# Mesocricetus auratus LOC101841486, UDP-glucuronosyltransferase

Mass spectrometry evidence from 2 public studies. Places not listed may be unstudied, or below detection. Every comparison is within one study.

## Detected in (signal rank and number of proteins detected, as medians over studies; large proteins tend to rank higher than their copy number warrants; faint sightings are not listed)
- BHK-21 cells; no. 1500 of 7000 (1 study)
- inferior colliculus; no. 1700 of 5000 (1 study)

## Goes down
- hamster BHK-21 fibroblast cells; 4 °C cold exposure vs 37 °C: 1.5x (n=4)